**TCDM_04540, CCT-beta in Trypanosoma cruzi [V5BL37]**

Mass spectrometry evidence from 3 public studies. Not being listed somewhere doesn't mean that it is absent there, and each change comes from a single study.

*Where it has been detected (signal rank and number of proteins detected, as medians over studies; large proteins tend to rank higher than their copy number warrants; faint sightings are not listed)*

- cultured cells: no. 140 of 3200 (3 studies, 66 to 560)
- cultured cells (Trypanosoma cruzi with Rattus norvegicus): no. 420 of 3100 (1 study)

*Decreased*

- Trypanosoma cruzi Sylvio X10 metacyclic trypomastigotes purified from culture vs Trypanosoma cruzi Sylvio X10 epimastigotes from axenic culture | metacyclic trypomastigotes vs epimastigotes | 2.1x (n=4)
- Trypanosoma cruzi Sylvio X10 amastigotes purified from infected H9-C2 cardiomyocyte cultures vs Trypanosoma cruzi Sylvio X10 epimastigotes from axenic culture | amastigotes vs epimastigotes | 2.2x (n=4)
- Trypanosoma cruzi Sylvio X10 cell culture-derived trypomastigotes from infected H9-C2 cardiomyocyte cultures vs Trypanosoma cruzi Sylvio X10 epimastigotes from axenic culture | cell-derived trypomastigotes vs epimastigotes | 1.5x (n=4)